# Dab2 – Disabled homolog 2, Mus musculus

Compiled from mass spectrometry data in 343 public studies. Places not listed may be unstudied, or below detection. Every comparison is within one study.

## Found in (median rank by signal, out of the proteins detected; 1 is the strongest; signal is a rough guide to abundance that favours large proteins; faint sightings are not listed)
macrophages [no. 120 of 5500 (2 studies, 89 to 150)]
liver endothelial cells [no. 110 of 4100 (1 study)]
dorsal root ganglion macrophages [no. 80 of 1900 (1 study)]
Hoxb8-derived macrophages [no. 180 of 4300 (1 study)]
liver sinusoidal endothelial cells [no. 270 of 6500 (1 study)]
immortalized bone marrow-derived macrophages [no. 250 of 4400 (5 studies, 110 to 3100)]
J774A.1 cells [no. 290 of 5900 (1 study)]
kidney cortex [no. 190 of 1800 (1 study)]
renal proximal tubule cells [no. 210 of 2000 (1 study)]
BMA3.1A7 cells [no. 360 of 5500 (1 study)]
bone marrow-derived macrophages [no. 320 of 3600 (13 studies, middle half 140 to 560)]
kidney tubules [no. 420 of 6100 (2 studies, 390 to 440)]
kidney [no. 420 of 4600 (28 studies, middle half 310 to 620)]
immortalized macrophages [no. 410 of 3400 (2 studies, 400 to 420)]
blastocyst [no. 470 of 4300 (4 studies, 150 to 1300)]
BV-2 cells [no. 560 of 6000 (5 studies, 360 to 670)]
N9 microglia [no. 650 of 6300 (1 study)]
kidney abscess (Mus musculus with Staphylococcus aureus) [no. 380 of 2100 (1 study)]
cultured microglia [no. 710 of 7000 (1 study)]
ML-1 cells [no. 750 of 7000 (1 study)]
abscess interface (Mus musculus with Staphylococcus aureus) [no. 430 of 2200 (1 study)]
bEnd.3 cells [no. 700 of 5300 (2 studies, 570 to 830)]
glomeruli [no. 1000 of 9700 (1 study)]
B16-F10 cells [no. 880 of 7400 (1 study)]
alveolar macrophages [no. 670 of 4000 (1 study)]
embryo head [no. 940 of 7400 (1 study)]
preosteoclasts [no. 850 of 5600 (1 study)]
lung fibroblasts [no. 1000 of 7100 (1 study)]
visceral adipose tissue [no. 960 of 6300 (2 studies, 340 to 1600)]
subcutaneous white adipose tissue [no. 950 of 6100 (3 studies, 740 to 1400)]
subcutaneous adipose tissue [no. 960 of 6200 (2 studies, 420 to 1500)]
peritoneal macrophages [no. 1100 of 6800 (1 study)]
glomerulus [no. 900 of 4200 (5 studies, 680 to 1100)]
NIH-3T3 cells [no. 940 of 4600 (8 studies, middle half 860 to 1200)]
kidney (Mus musculus with Mouse kidney parvovirus) [no. 650 of 2100 (1 study)]
kidney glomerulus [no. 1300 of 8800 (1 study)]
RAW264.7 cells (Mus musculus with Streptococcus suis) [no. 760 of 2800 (1 study)]
podocytes [no. 1100 of 5500 (2 studies, 560 to 1700)]
spinal cord macrophages [no. 1400 of 8400 (1 study)]
paw skin [no. 1300 of 6900 (2 studies, 1100 to 1500)]
embryo [no. 1200 of 5400 (2 studies, 550 to 1800)]
bone marrow-derived macrophages (Mus musculus with Mycobacterium avium) [no. 730 of 2100 (1 study)]
MEF cells [no. 1100 of 5100 (1 study)]
gonadal adipose tissue [no. 1300 of 6400 (1 study)]
ear dermis [no. 760 of 2000 (1 study)]
spermatogonia [no. 1500 of 7300 (1 study)]
tenocytes [no. 1400 of 6200 (1 study)]
lung neutrophils [no. 1100 of 3800 (1 study)]
cardiac endothelial cells [no. 820 of 2100 (1 study)]
microglia [no. 1300 of 5200 (9 studies, middle half 910 to 2800)]
RAW264.7 cells [no. 1300 of 4900 (5 studies, 500 to 1800)]
epididymal white adipose tissue [no. 1300 of 4800 (5 studies, 840 to 1700)]
peritoneal exudate cells [no. 1300 of 4700 (1 study)]
tendon [no. 1000 of 3000 (2 studies, 970 to 1100)]
bone marrow-derived dendritic cells (Mus musculus with Murine coronavirus) [no. 960 of 2600 (1 study)]
forebrain [no. 1700 of 7600 (1 study)]
morula [no. 1100 of 3300 (1 study)]
LLC cells [no. 1400 of 5500 (1 study)]
CT26 cells [no. 900 of 2100 (1 study)]
E0771 cells [no. 1500 of 6000 (1 study)]
cortical astrocytes [no. 1600 of 6500 (1 study)]
ovary [no. 1700 of 6900 (2 studies, 1200 to 2100)]
monocytic MDSCs [no. 860 of 1900 (1 study)]
kidney medullary cells [no. 1300 of 4200 (1 study)]
peritoneal mast cells [no. 1500 of 4700 (1 study)]
C2C12 cells [no. 1700 of 6100 (2 studies, 1100 to 2300)]
cochlea [no. 840 of 1500 (1 study)]
forepaw [no. 1300 of 3500 (1 study)]
hematopoietic progenitor cells [no. 1800 of 6600 (1 study)]
fibroblasts [no. 1800 of 6400 (2 studies, 1500 to 2100)]
CLU177 cells [no. 1500 of 4100 (1 study)]
blood plasma [no. 1100 of 2400 (1 study)]
diaphragm [no. 1800 of 6100 (1 study)]
liver-recruited macrophages [no. 1600 of 4600 (1 study)]
skin [no. 1200 of 2700 (3 studies, 740 to 2500)]
synovial fluid [no. 1100 of 2000 (1 study)]
cortex [no. 2000 of 6700 (1 study)]
CGR8 cells [no. 1900 of 6000 (1 study)]
full-grown oocytes [no. 1400 of 3200 (2 studies, 1400 to 1500)]
embryonic fibroblasts [no. 2000 of 5900 (22 studies, middle half 1600 to 2600)]
sciatic nerve [no. 2100 of 6700 (4 studies, 1700 to 2500)]
left atrium [no. 1900 of 5300 (2 studies, 1500 to 2200)]
fetal liver HSPCs [no. 1600 of 3800 (1 study)]
skin fibroblasts [no. 1900 of 5400 (1 study)]
mIMCD-3 cells [no. 1900 of 5100 (2 studies, 620 to 3100)]
bone marrow-derived dendritic cells [no. 1400 of 2900 (2 studies, 930 to 1900)]
cardiac outflow tract [no. 2100 of 6200 (1 study)]
large intestine [no. 2300 of 7300 (1 study)]
aortic arch [no. 1100 of 1700 (1 study)]
head [no. 2000 of 5800 (1 study)]
brain endothelial cells [no. 1800 of 4300 (5 studies, 1500 to 2800)]
muscle-tendon junction [no. 1600 of 3400 (1 study)]
right atrium [no. 2100 of 5500 (2 studies, 1900 to 2200)]
stomach [no. 2500 of 7700 (3 studies, 2400 to 4800)]
neuroblastoma tumor [no. 2600 of 8200 (2 studies, 1400 to 3800)]
tail tendon [no. 1400 of 2300 (1 study)]
granulosa cells [no. 1600 of 3200 (1 study)]
thoracic aorta [no. 2600 of 7900 (1 study)]
skeletal muscle [no. 1800 of 3800 (5 studies, 1700 to 2100)]
astrocytes [no. 2300 of 6400 (2 studies, 890 to 3800)]
aorta [no. 2000 of 4400 (3 studies, 1500 to 2600)]
intestine [no. 2600 of 7800 (2 studies, 710 to 4500)]
adipose tissue [no. 2400 of 6500 (1 study)]
back skin [no. 1800 of 3600 (1 study)]
muscle stem cells [no. 2500 of 6900 (1 study)]
cerebrospinal fluid [no. 1600 of 2800 (1 study)]
calvarial osteoblasts [no. 2100 of 4800 (1 study)]
primary myoblasts [no. 2400 of 6000 (1 study)]
spinal cord neural stem cells [no. 2200 of 5400 (1 study)]
cerebral microvessels [no. 1500 of 2300 (1 study)]
mammary xenograft tumor (Homo sapiens with Mus musculus) [no. 2800 of 8100 (1 study)]
1-cell embryo [no. 1600 of 2500 (1 study)]
glomerular endothelial cells [no. 2100 of 4000 (1 study)]
quadriceps muscle [no. 2200 of 4200 (2 studies, 1700 to 2600)]
circle of Willis [no. 2100 of 4000 (1 study)]
oocytes [no. 2000 of 3700 (3 studies, 480 to 2100)]
pericytes [no. 2400 of 5000 (1 study)]
colon [no. 3100 of 8200 (4 studies, 2700 to 3400)]
testis [no. 3100 of 7800 (4 studies, 2100 to 4500)]
γδT17 cells [no. 2700 of 6100 (1 study)]
right ventricle [no. 2500 of 4900 (2 studies, 2200 to 2700)]
brown adipose tissue [no. 2700 of 5600 (6 studies, 640 to 3700)]
MII oocytes [no. 2700 of 5200 (3 studies, 1500 to 3000)]
liver [no. 2800 of 5700 (46 studies, middle half 2200 to 3200)]
lung [no. 2900 of 6000 (16 studies, middle half 1800 to 3400)]
cecum [no. 2400 of 4200 (1 study)]
heart [no. 2600 of 4600 (15 studies, middle half 2200 to 3000)]
IMG microglial cells [no. 3300 of 7700 (2 studies, 2500 to 4200)]
C2C12 myotubes [no. 2800 of 5400 (2 studies, 1900 to 3700)]
heart left ventricle [no. 2500 of 4200 (1 study)]
osteoclasts [no. 2300 of 3400 (1 study)]
blood basophils [no. 2400 of 3700 (1 study)]
hepatocytes [no. 3100 of 5900 (2 studies, 1300 to 4800)]
late 1-cell embryo [no. 2900 of 5200 (2 studies, 2700 to 3200)]
lung adenocarcinoma cells [no. 3000 of 5500 (1 study)]
pancreas [no. 3700 of 7900 (1 study)]
left ventricle [no. 2900 of 4900 (3 studies, 2200 to 3700)]
soleus muscle [no. 2800 of 4200 (3 studies, 1400 to 3200)]
lung tumor [no. 3300 of 5500 (1 study)]
brain [no. 3900 of 7700 (4 studies, 2700 to 6700)]
late 2-cell embryo [no. 3300 of 5200 (2 studies, 3100 to 3600)]
bone marrow [no. 4000 of 7600 (2 studies, 2900 to 5100)]
neocortex [no. 3300 of 5100 (1 study)]
cerebral cortex [no. 3800 of 6800 (1 study)]
somites [no. 4000 of 7500 (1 study)]
dorsal root ganglion [no. 4400 of 8800 (2 studies, 4300 to 4500)]
distal colon [no. 3800 of 6000 (1 study)]
cardiomyocytes [no. 3700 of 5500 (1 study)]
pancreatic islets [no. 3800 of 5500 (1 study)]
posterior presomitic mesoderm [no. 4500 of 7400 (1 study)]
proximal colon [no. 4100 of 5900 (1 study)]
spleen [no. 4800 of 7900 (6 studies, 3700 to 5800)]
anterior presomitic mesoderm [no. 4700 of 7500 (1 study)]
spinal cord stem cell cultures [no. 4900 of 7700 (1 study)]
thalamus [no. 5600 of 8800 (1 study)]

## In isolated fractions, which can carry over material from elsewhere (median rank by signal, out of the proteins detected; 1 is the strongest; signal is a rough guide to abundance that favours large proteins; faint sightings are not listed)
kidney, nuclear extract [no. 180 of 7200 (1 study)]
MH-S cells, extracellular vesicles [no. 350 of 4300 (1 study)]
Engelbreth-Holm-Swarm sarcoma, extracellular matrix [no. 230 of 1600 (1 study)]
bone marrow-derived dendritic cells, phagosomes [no. 280 of 2300 (1 study)]
bone marrow-derived macrophages, phagosomes [no. 360 of 2100 (1 study)]
E0771 LM2 cells, plasma membrane [no. 500 of 3300 (1 study)]
gonadal white adipocytes, culture medium [no. 760 of 6900 (1 study)]
J774 macrophages, light membranes [no. 550 of 3100 (1 study)]
small intestinal epithelial cells, membranes [no. 810 of 6400 (1 study)]
kidney, integral membranes [no. 460 of 1700 (1 study)]
C2C12 cells, cytoplasm [no. 970 of 6900 (1 study)]
small intestinal epithelial cells, cytosol [no. 1100 of 4900 (1 study)]
C2C12 cells, nucleus [no. 1300 of 5800 (1 study)]
mesothelial cells, membranes [no. 1300 of 6000 (1 study)]
brain microvessels, microvascular fragments [no. 2600 of 9100 (1 study)]

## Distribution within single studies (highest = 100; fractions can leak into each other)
left atrium 100, right atrium 61, right ventricle 51, left ventricle 50
podocytes 100, glomerular endothelial cells 54, mesangial cells 34
kidney 100, liver 21, brain 15
kidney 100, lung 29
blastocyst 100, MII oocytes 26, late 1-cell embryo 22, late 2-cell embryo 18, down to 8-cell embryo 10
tendon 100, muscle-tendon junction 32, skeletal muscle 28
cultured microglia 100, BV-2 cells 90, microglia 1
kidney 100, liver 15, brain 10
kidney 100, subcutaneous white adipose tissue 23, gonadal adipose tissue 10, skeletal muscle 7, down to brain 1
paw skin 100, sciatic nerve 49, dorsal root ganglion 20, dorsal spinal cord 12

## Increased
angiotensin II infusion vs saline — aorta segments of adult male Ldlr-/- mice — 3.1× (n=48)
blastocyst vs full-grown oocyte — blastocysts from C57BL/6J female x PWK/PhJ male mice, cultured in vitro from 8-cell embryos vs full-grown oocytes of C57BL/6J female mice — 9.6× (n=2)
mTOR inhibitor (5 days) vs normal E4.5 — single pre-implantation mouse embryos — 2.4× (n=4)
GATA-2 -77 enhancer mutant vs wild type — FACS-sorted blood progenitor cells from mice — 3.4× (n=3)
Compound 27 Elovl1 inhibitor (5 days) vs vehicle — cytoplasmic fraction of bone marrow cells from INR leukemic mice co-cultured with bone marrow endothelial cells — 3.7× (n=3)
Compound 27 Elovl1 inhibitor (7 days) vs vehicle — membrane fraction of bone marrow cells from INR leukemic mice co-cultured with bone marrow endothelial cells — 2× (n=3)
neonatal vs normal-hearing adult — cochleae of male BALB/c mice vs cochleae of adult male BALB/c mice — quantified only in Neonate (n=3)
treated vs untreated — distal colon of mice — 2× (n=8)
2iL to serum/LIF for 3 days vs 2iL — mouse E14Tg2a embryonic stem cells — quantified only in SL day 3 (n=3)
2iL to serum/LIF for 7 days vs 2iL — mouse E14Tg2a embryonic stem cells — quantified only in SL day 7 (n=3)
8 weeks high-fat diet vs 8 weeks regular chow — epididymal visceral white adipose tissue of mice — 4× (n=5)
4 weeks high-fat diet then 4 weeks chow vs 8 weeks regular chow — epididymal visceral white adipose tissue of mice — 3.8× (n=5)
Elp3 knockout vs control, both DMSO — mouse EPP2 pancreatic cancer cells with doxycycline-induced Cas9 — 1.5× (n=5)
heterozygous Chchd10 mutant knock-in vs wild type — heart tissue of mice — 1.7× (n=4)
AAV wild-type Rbm20 vs PBS, in wild-type mice — hearts of mice — 1.4× (n=4)
interleukin-4 (24 h) vs untreated, in wild type cells — immortalized adult-derived mouse microglial (IMG) cells — 2.3× (n=3)
interleukin-4 (24 h) vs untreated, in Kdm5b knockout cells — immortalized adult-derived mouse microglial (IMG) cells — 2× (n=3)
CCl4 vs olive oil control — liver of male C57BL/6 mice — 1.3× (n=3)
bleomycin vs saline, in Vcan heterozygous mice — lung tissue of mice — 2.9× (n=3)
bleomycin (21 days) vs PBS, in wild type — lung of adult C57BL/6J mice — 1.4× (n=3)
32 °C vs 37 °C, both in 350 mOsm/l medium — quiescent primary lung fibroblasts from mice, grown to confluence in culture — 1.4× (n=2)
Cln3Δex7/8 homozygous vs control, at 12 months of age — acutely isolated (CD11b MACS) microglia from mice — 1.6× (n=4)
4-hydroxytamoxifen-induced Wnk1 deletion vs ethanol — Wnk1 fl/- MLL-AF9 mouse leukaemia cells grown in culture — 1.4× (n=4)
RNF185 shRNA knockdown vs empty pLKO vector control — mouse prostate cancer MPC3 cells — quantified only in RNF185 knockdown (n=3)
Erk1 R84S vs wild-type Erk1, day 3 — NIH3T3 mouse fibroblast stable clones expressing human Erk1 — 1.8× (n=3)
Erk1 R84H vs wild-type Erk1, day 3 — NIH3T3 mouse fibroblast stable clones expressing human Erk1 — 1.8× (n=3)
cerulein-induced acute pancreatitis vs sham — pancreas of mice — 1.6× (n=6)
treated vs untreated — proximal colon of mice — 2.3× (n=8)
IFN-γ and LPS (24 h) vs untreated — mouse RAW264.7 macrophage cell line — 2.9× (n=3, technical repeats)
Pkp2 conditional knockout vs control — right ventricle of mice — 1.7× (n=5)
high-fat diet, L-NAME and chronic hypoxia vs standard chow diet — right ventricle of adult mice — 1.7× (n=4)
chronic hypoxia vs standard chow diet (normoxia) — right ventricle of adult mice — 2.1× (n=4)
smooth muscle-specific LRP1 knockout vs wild type — superior mesenteric artery of 14-week-old mice — 1.8× (n=4)
human aromatase overexpression (AROM+) vs wild type — testis of 11-month-old male mice — 5.4× (n=3)
NHWD870 (4 mg/kg, 3 weeks) vs untreated — testis of six-week-old male C57 mice — 1.4× (n=3)
IL-1β and IL-23 (psoriatic) vs IL-7 alone (homeostatic) — in vitro-expanded IL-17-producing γδ T cells from mouse lymph nodes — 3.1× (n=12)

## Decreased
trametinib plus nintedanib (3 days) vs untreated — secreted proteins in concentrated culture supernatant of mouse 9091 pancreatic cancer cells — 1.9× (n=3)
FOXO inhibitor vs none, both under mTOR inhibitor for 5 days — single pre-implantation mouse embryos — 3.5× (n=4)
FOXO inhibitor vs none, both with L-carnitine under mTOR inhibitor for 2 days — single pre-implantation mouse embryos — 1.8× (n=4)
FOXO inhibitor vs none, both with L-carnitine under mTOR inhibitor for 5 days — single pre-implantation mouse embryos — 2.7× (n=5)
M1 polarisation vs M0, wild-type macrophages — conditioned medium (secretome) of cultured wild-type mouse bone marrow-derived macrophages — 7.5× (n=4)
M1 polarisation vs M0, c-Rel knockout macrophages — conditioned medium (secretome) of cultured c-Rel knockout mouse bone marrow-derived macrophages — 2.3× (n=4)
4 weeks vs 1 week of age — brain of C57BL/6J mice — 1.8× (n=9)
DSS colitis day 80 vs healthy — decellularized extracellular matrix of colon from mice — 2× (n=5)
oxaliplatin (25 uM, 48 h) vs vehicle — cultured dorsal root ganglion explants of adult wild-type mice — 1.7× (n=4)
CYLD-deficient vs wild-type, day 3 of reprogramming — mouse embryonic fibroblasts and early iPSC colonies during reprogramming with Yamanaka factors — 1.9× (n=3)
CYLD-deficient vs wild-type, day 4 of reprogramming — mouse embryonic fibroblasts and early iPSC colonies during reprogramming with Yamanaka factors — 1.8× (n=3)
day 3 vs day 0 of reprogramming, wild-type — mouse embryonic fibroblasts and early iPSC colonies during reprogramming with Yamanaka factors — 3.4× (n=3)
day 3 vs day 0 of reprogramming, CYLD-deficient — mouse embryonic fibroblasts and early iPSC colonies during reprogramming with Yamanaka factors — 3.6× (n=3)
Clpp knockout vs control, both with non-targeting siRNA — immortalized mouse embryonic fibroblasts — 2.3× (n=3)
Clpp knockout plus Lonp1 knockdown vs control — immortalized mouse embryonic fibroblasts — 2.7× (n=3)
120 h vs 0 h — mouse embryonic stem cell-derived gastruloids — 2.3× (n=3)
Rbm20 P635L knock-in vs wild type — NP-40 soluble fraction of left ventricles of 14-17 week old mice — 1.4× (n=6)
LPS (24 h) vs untreated — immortalized mouse macrophages (wild type) — 1.8× (n=3)
LPS (24 h) vs untreated, in MARCKS knockout cells — immortalized mouse macrophages with CRISPR MARCKS knockout — 2.2× (n=3)
wild-type Citrobacter rodentium infection vs uninfected — intestinal epithelial cells isolated from the colon of mice — 1.4× (n=2)
unilateral ureteral obstruction vs sham operation — kidney of adult mice — 3.2× (n=5)
4 weeks vs 1 week of age — liver of C57BL/6J mice — 1.7× (n=10)
osmotic stress (sucrose 450 mosm/L, 24 h) vs control medium, both mock transfected — mouse embryonic fibroblast (MEF) cells — 2.1× (n=5)
osmotic stress (sucrose 450 mosm/L, 24 h) vs control medium, both Bpgm knockdown — mouse embryonic fibroblast (MEF) cells — 1.8× (n=5)
monocytic MDSC vs TAM — purified monocytic myeloid-derived suppressor cells differentiated ex vivo from bone marrow of C57BL/6 mice vs ex vivo differentiated bone marrow-derived myeloid cells of C57BL/6 mice cultured in B16F0-MCSF conditioned medium — 3.8× (n=3)
valinomycin vs vehicle — mouse NIH-3T3 fibroblasts — 1.6× (n=3)
cycloheximide vs control — mouse NIH/3T3 fibroblasts — 1.7× (n=4)
24 h 2D culture of primary hepatocytes vs whole liver — primary hepatocytes isolated from liver of adult male C57BL/6NTac mice and 2D-cultured vs liver of adult male C57BL/6NTac mice — 8.8× (n=8)
IFN-γ activation vs resting — phagosomes isolated from RAW264.7 mouse macrophages — 5.7× (n=3)
4 weeks vs 1 week of age — spleen of C57BL/6J mice — 1.8× (n=10)
high-fat diet vs control diet — subcutaneous white adipose tissue of adult male C57BL/6 mice — 1.9× (n=6)

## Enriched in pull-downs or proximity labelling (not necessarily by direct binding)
TurboID-expressing cells vs untransduced cells, both with biotin and PBS — streptavidin pull-downs of biotinylated proteins from BV-2 mouse microglia expressing TurboID alone vs streptavidin pull-downs of biotinylated proteins from untransduced BV-2 mouse microglia — 13× (n=3)
C15-TurboID proximity labeling vs 802-TurboID control — streptavidin pull-downs from mouse cells expressing ectromelia virus C15 protein constructs — 2.6× (n=5)
BirA*-p130Cas proximity labelling vs BirA* alone — streptavidin pull-downs of biotinylated proteins from mouse im-PSC-C2 pancreatic fibroblasts — 2× (n=3)

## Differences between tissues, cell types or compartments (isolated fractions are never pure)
MoVes vs small EVs — extracellular vesicles from mouse 4T1 breast cancer cells — 2.9× lower (n=3)
kidney vs brain — Mus musculus — 6.4× higher (n=2)
kidney vs brain — Mus musculus — 9.4× higher (n=2)
kidney vs liver, ZT4 — Mus musculus nuclear extract — 26× higher (n=3)
kidney vs liver, ZT7 — Mus musculus nuclear extract — 30× higher (n=3)
kidney vs liver, ZT10 — Mus musculus nuclear extract — 14× higher (n=3)
left atrium vs left ventricle — heart tissue of mice — 2× higher (n=3)
liver vs brain — Mus musculus — 1.3× higher (n=2)
liver vs brain — Mus musculus — 1.4× higher (n=2)
lung vs kidney — Mus musculus — 4.1× lower (n=3)
lung vs liver, ZT7 — Mus musculus nuclear extract — 1.5× higher (n=3)
sorted mast cells vs total peritoneal exudate cells — Mus musculus — 2× lower (n=6)
tendon vs central muscle — soleus muscle of mice, dissected into parts — 3.4× higher (n=4)
tendon vs muscle-tendon junction — soleus muscle of mice, dissected into parts — 2.8× higher (n=4)

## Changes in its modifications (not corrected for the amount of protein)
S227 phosphorylation (P98078): HBSS starvation (1 h) vs fed DMEM, in ULK1-re-expressing cells — ULK1/ULK2 double knockout mouse embryonic fibroblasts — 2.8× lower (n=5)
S323 phosphorylation (P98078): HBSS starvation (1 h) vs fed DMEM, in ULK1-re-expressing cells — ULK1/ULK2 double knockout mouse embryonic fibroblasts — 1.5× lower (n=5)
S394 phosphorylation (P98078): HBSS starvation (1 h) vs fed DMEM, in ULK1-re-expressing cells — ULK1/ULK2 double knockout mouse embryonic fibroblasts — 1.7× higher (n=5)
S401 phosphorylation (P98078): insulin (100 nM, 10 min) vs no insulin, in control cells — mouse 3T3-L1 adipocytes differentiated in culture — 2.6× higher (n=6)
S401 phosphorylation (P98078): insulin (100 nM, 10 min) vs no insulin, in dexamethasone-treated cells — mouse 3T3-L1 adipocytes differentiated in culture — 2× higher (n=4)
S401 phosphorylation (P98078): insulin (100 nM, 10 min) vs no insulin, in TNF-treated cells — mouse 3T3-L1 adipocytes differentiated in culture — 2.1× higher (n=4)
S401 phosphorylation (P98078): insulin (100 nM, 10 min) vs no insulin, in MPQ-treated cells — mouse 3T3-L1 adipocytes differentiated in culture — 3.3× higher (n=4); this study has 4 more such comparisons
S401 phosphorylation (P98078): HBSS starvation (1 h) vs fed DMEM, in ULK1-re-expressing cells — ULK1/ULK2 double knockout mouse embryonic fibroblasts — 3× lower (n=5)
S401 phosphorylation (P98078): 450 mOsm/l medium vs 350 mOsm/l control, both at 37 °C — quiescent primary lung fibroblasts from mice, grown to confluence in culture — 1.4× higher (n=2)
S468 phosphorylation (P98078): HBSS starvation (1 h) vs fed DMEM, in ULK1-re-expressing cells — ULK1/ULK2 double knockout mouse embryonic fibroblasts — 1.8× lower (n=5)
S674 phosphorylation (P98078): chronic insulin vs untreated, both insulin-stimulated — mouse 3T3-L1 adipocytes differentiated in culture — 2.6× higher (n=4)
S727 phosphorylation (P98078): dexamethasone vs untreated, both insulin-stimulated — mouse 3T3-L1 adipocytes differentiated in culture — 4.8× higher (n=4)
S727 phosphorylation (P98078): dexamethasone vs untreated, both unstimulated — mouse 3T3-L1 adipocytes differentiated in culture — 6.1× higher (n=4)
S727 phosphorylation (P98078): HBSS starvation (1 h) vs fed DMEM, in ULK1-re-expressing cells — ULK1/ULK2 double knockout mouse embryonic fibroblasts — 2.5× lower (n=5)
S727 phosphorylation (P98078): day 3 vs day 1 after plating, wild-type Erk1 — mouse NIH3T3 cell clones stably expressing human Erk1 — 2.3× higher (n=3)
T329 phosphorylation (P98078): HBSS starvation (1 h) vs fed DMEM, in ULK1-re-expressing cells — ULK1/ULK2 double knockout mouse embryonic fibroblasts — 2.8× lower (n=5)
T671 phosphorylation (P98078): pilocarpine-induced status epilepticus vs mock treatment, both 24 h after, diazepam given to both — hippocampus of adult male C57BL/6N mice — 1.5× higher (n=4)
T671 phosphorylation (P98078): 32 °C vs 37 °C, both in 350 mOsm/l medium — quiescent primary lung fibroblasts from mice, grown to confluence in culture — 2.1× higher (n=2)
Y683 phosphotyrosine (P98078): Fgfr2 lacking exon 18 vs full-length Fgfr2 — mouse NMuMG mammary epithelial cells stably expressing the indicated construct — 2× higher (n=3)